## Bos taurus SUN2, Sad1 and UNC84 domain containing 2

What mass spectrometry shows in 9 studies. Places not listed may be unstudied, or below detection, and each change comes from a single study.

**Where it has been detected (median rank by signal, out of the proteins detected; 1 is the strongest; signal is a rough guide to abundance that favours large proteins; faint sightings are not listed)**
- blastocyst | rank 380 of 2000 (1 study)
- rumen epithelium | rank 840 of 3000 (1 study)
- milk somatic cells | rank 700 of 1500 (1 study)
- MDBK cells | rank 1000 of 3100 (1 study)
- MDBK cells (Bos taurus with Caprine alphaherpesvirus 1) | rank 1000 of 3100 (1 study)
- myoblasts | rank 1400 of 4800 (1 study)
- arcuate nucleus | rank 1400 of 4300 (1 study)
- granulosa cells | rank 1500 of 4100 (1 study)
- kidney | rank 2300 of 5200 (1 study)

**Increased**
- blastocyst vs 8-12 cell stage, in pools of 4 in vivo-developed embryos from Holstein donor cows: quantified only in blastocyst (n=4)